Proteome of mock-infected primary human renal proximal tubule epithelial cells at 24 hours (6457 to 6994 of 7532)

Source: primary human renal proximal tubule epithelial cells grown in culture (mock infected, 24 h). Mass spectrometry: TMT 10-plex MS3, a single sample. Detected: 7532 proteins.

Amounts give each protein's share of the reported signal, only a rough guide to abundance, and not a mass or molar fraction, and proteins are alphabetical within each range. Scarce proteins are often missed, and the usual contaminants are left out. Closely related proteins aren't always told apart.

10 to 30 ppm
* ABAT
* ABHD2
* ABI3BP
* ACTR6
* ACVR1
* ACYP2
* ADAMTSL4
* ADGRE5
* AFF4
* AKAP7
* AKR1C2
* ALDH8A1
* ALKBH1
* ALKBH3
* AMMECR1
* AMOT
* AMOTL1
* AMPD3
* ANKRD26
* AP3M2
* APLF
* APOL1
* ARAP3
* ARHGAP24
* ARID3A
* ARL13B
* ARL6
* ARSD
* ASH1L
* ASTE1
* ATG101
* ATG4A
* ATG4C
* ATP10A
* ATP11B
* ATP6V1G1
* ATXN7L3B
* B3GALT6
* B3GNT2
* B9D1
* BAG4
* BANP
* BBS4
* BBS9
* BCOR
* BLOC1S4
* BOD1
* BOLA3
* BRAT1
* BRD9
* BRF1
* BRI3BP
* BRWD1
* BTN2A1
* BTN3A3
* C14orf119
* C18orf32
* C1GALT1C1
* C5orf22
* C6orf47
* C8orf82
* CAMK1
* CAMKMT
* CAPNS2
* CARD6
* CCDC120
* CCDC174
* CCDC8
* CCDC92
* CCDC97
* CCND1
* CCNY
* CCP110
* CD55
* CD99
* CD99L2
* CDC42EP5
* CDC42SE1
* CDC42SE2
* CDC6
* CDCA3
* CDH16
* CDK2AP2
* CEP120
* CEPT1
* CERCAM
* CHCHD6
* CHFR
* CHMP6
* CHRD
* CLN8
* CMC4
* CNTNAP3
* COL6A3
* COMMD8
* COPRS
* COPZ2
* COQ10B
* COQ8A
* COQ9
* CPEB4
* CRACR2A
* CREG1
* CSNK1E
* CTSS
* CXXC5
* CYTH2
* DAGLB
* DALRD3
* DCAF12L1
* DCUN1D3
* DDA1
* DDHD2
* DENND5B
* DEPDC7
* DEPTOR
* DGKQ
* DGUOK
* DHX34
* DKK3
* DMAC1
* DMAC2L
* DNAJC25
* DNMT3A
* DOPEY1
* DPH2
* DSN1
* DUSP6
* EDRF1
* EEF1AKMT1
* EIF2AK3
* ELP5
* EMC6
* EMC7
* ENG
* ENTPD6
* EPHA4
* EPHB1
* ERCC1
* ERCC8
* ERF
* ESCO1
* ESPN
* ETNK1
* EVI5L
* EXOSC3
* EXOSC4
* F8
* FAAH
* FAM117B
* FAM168B
* FAM185A
* FAM210B
* FAR1
* FAT3
* FBXL19
* FBXL2
* FBXL4
* FBXO4
* FBXW2
* FEM1A
* FKBP1A
* FOXJ2
* FRMD6
* FSAF1
* FUT11
* GAB1
* GABARAPL2
* GABPB1
* GALT
* GDE1
* GDPD3
* GFOD2
* GGACT
* GGNBP2
* GJA1
* GNPDA2
* GPATCH2L
* GPN3
* GPNMB
* GPR180
* GRAMD4
* GSE1
* GSKIP
* GTSE1
* H2AC21
* H3-3A
* HEMK2
* HJURP
* HMG20A
* HMGXB4
* HOXD4
* HSD3B7
* HTRA2
* IBA57
* IFFO2
* IFNAR1
* IFNGR1
* IFT122
* IFT25
* IFT57
* IFT80
* IGFBP3
* IMPACT
* INAVA
* ING1
* ING3
* IQCB1
* IRF5
* ITGB1BP1
* K7EQZ3
* KANSL1
* KANSL2
* KANSL3
* KATNIP
* KCTD15
* KCTD18
* KIAA0232
* KIAA0586
* KIAA2013
* KIF18A
* KIFAP3
* KLF16
* KLF3
* KLHL11
* KLHL20
* KLHL22
* KLHL36
* KMT2B
* KRAS
* LAPTM4A
* LDLRAP1
* LHPP
* LMTK2
* LTBP1
* LUM
* LYPD3
* MAGI1
* MAN1A2
* MANEA
* MAP1LC3A
* MAP2K6
* MAP3K3
* MAPKBP1
* MARCHF5
* MARK4
* MARVELD2
* MBD3
* MBOAT2
* MCM10
* MCM8
* MCRIP1
* MED19
* MED4
* MED8
* MED9
* MEGF8
* METTL18
* MGAT4B
* MIER2
* MIPOL1
* MIS18A
* MIS18BP1
* MLLT10
* MLX
* MND1
* MOCS1
* MPZL2
* MRPL18
* MRPL30
* MRPL43
* MRPL51
* MRPS14
* MRPS33
* MSRB1
* MTARC2
* MTF1
* MTF2
* MTFR1
* MTFR2
* MTX3
* MUS81
* MYC
* NANP
* NAT14
* NAV2
* NCOA3
* NDFIP1
* NDUFAF1
* NDUFAF8
* NDUFB3
* NEO1
* NFIX
* NGRN
* NKAP
* NOCT
* NOL3
* NOPCHAP1
* NPRL2
* NPRL3
* NR1H4
* NR2C1
* NR2C2AP
* NSMCE2
* NUDT3
* NUMBL
* OAS1
* PAIP2
* PBX2
* PCGF2
* PCGF6
* PDCD2
* PDCD2L
* PDE8A
* PDSS2
* PDZK1IP1
* PECR
* PET117
* PEX11A
* PEX13
* PGAP1
* PGAP6
* PHACTR2
* PHETA1
* PHYHIPL
* PJA1
* PKIG
* PLA2G12A
* PLA2G4A
* PLAT
* PLEKHA4
* PLEKHB2
* PLEKHF1
* PLP2
* PMS2CL
* POLD4
* POLK
* POM121C
* POSTN
* PPP1R11
* PPP1R14C
* PPP1R1A
* PPP1R3D
* PPP2CB
* PPTC7
* PSEN2
* PSMC3IP
* PSMG3
* PSTK
* PTGR3
* PTP4A1
* PTTG1
* QPCTL
* R3HDM2
* RAB34
* RAB3A
* RAB4A
* RABL2A
* RAD1
* RAD17
* RAD54L
* RALGPS2
* RAPGEF1
* RAPGEF3
* RASSF3
* RBL1
* RBM7
* RC3H2
* RDH10
* RERE
* RFX7
* RIOX1
* RLIM
* RMI1
* RNASEH1
* RNASEH2B
* RNF7
* RP9
* RPAP2
* RPL36AL
* RPP25
* RPP25L
* RPS6KB1
* RPS6KB2
* RRAGD
* RTTN
* RWDD3
* SAMD4A
* SAMTOR
* SAYSD1
* SDHAF4
* SDK2
* SELENOM
* SEMA4C
* SEPTIN3
* SERINC1
* SETD7
* SEZ6L2
* SGF29
* SGO1
* SGO2
* SH2D3A
* SH3YL1
* SHROOM1
* SIRT1
* SIRT6
* SKI
* SKP2
* SLBP
* SLC26A6
* SLC2A9
* SLC30A6
* SLC31A1
* SLC37A4
* SMG9
* SMPDL3A
* SMUG1
* SMURF2
* SNAPC1
* SNAPC3
* SNRPD1
* SNX19
* SOWAHB
* SOX4
* SPA17
* SPAST
* SPATA2
* SPOUT1
* SPRYD3
* SSR3
* ST7
* STARD9
* STK35
* STK38L
* STRIP2
* STX2
* SUDS3
* SYNJ2BP
* SZRD1
* TADA1
* TAF10
* TAF1B
* TANGO2
* TARBP2
* TARS3
* TASP1
* TATDN2
* TBC1D22A
* TC2N
* TCAF2
* TCF3
* TEC
* TFAP2B
* TFB1M
* TFDP1
* TFDP2
* THAP11
* THEM6
* TICAM1
* TIMM22
* TINAG
* TM7SF3
* TMCC1
* TMCO6
* TMEM115
* TMEM135
* TMEM160
* TMEM19
* TMEM205
* TMEM40
* TNFAIP3
* TNFAIP8L3
* TOPORS
* TRAPPC1
* TRIM13
* TRIM2
* TRIM37
* TRIM65
* TRMT11
* TRMT61A
* TSC22D3
* TSC22D4
* TSEN34
* TSR2
* TSR3
* TTC5
* TTC7A
* TTLL4
* TXNDC11
* TXNRD3
* UBE2A
* UBE2D4
* UBE2E1
* UBE2R2
* UBE2S
* UBE2T
* UBOX5
* UBQLN2
* UCK1
* UCK2
* ULBP3
* ULK3
* UNC119
* UNC119B
* UPK1B
* USP12
* USP43
* VAMP4
* VPS72
* VWA1
* WASF3
* WDR24
* WDR76
* WDR83
* WDTC1
* WEE1
* WFS1
* WNT7A
* WRAP53
* XPO6
* ZBTB1
* ZBTB10
* ZCCHC7
* ZDHHC6
* ZFAND2B
* ZFP64
* ZFTRAF1
* ZFX
* ZNF131
* ZNF264
* ZNF414
* ZNF428
* ZNF503
* ZNF593
* ZNF740
* ZNF773
* ZSCAN18
* ZWINT